Endocannabinoids and related lipid mediators in uterine artery of adult non-pregnant sheep

Uterine arteries were collected from adult non-pregnant ewes kept at low altitude, the normoxic controls of a chronic hypoxia model. A targeted LC-MS/MS panel measured monoacylglycerols, N-acylethanolamines, N-acylglycines and nitrated fatty acids. During pregnancy the uterine artery normally remodels greatly to supply the placenta.

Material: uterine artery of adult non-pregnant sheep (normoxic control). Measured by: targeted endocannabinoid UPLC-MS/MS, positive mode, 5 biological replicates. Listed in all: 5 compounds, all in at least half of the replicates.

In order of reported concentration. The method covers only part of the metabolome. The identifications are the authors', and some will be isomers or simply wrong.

MG 20:4; MG 18:2; 9-Nitrooleic acid: detected in 4 of 5; 10-Nitrolinoleic acid; NAGly 18:1.

Arachidonoylglycerol, the main endogenous cannabinoid receptor agonist, is the most abundant lipid quantified here, followed by linoleoylglycerol.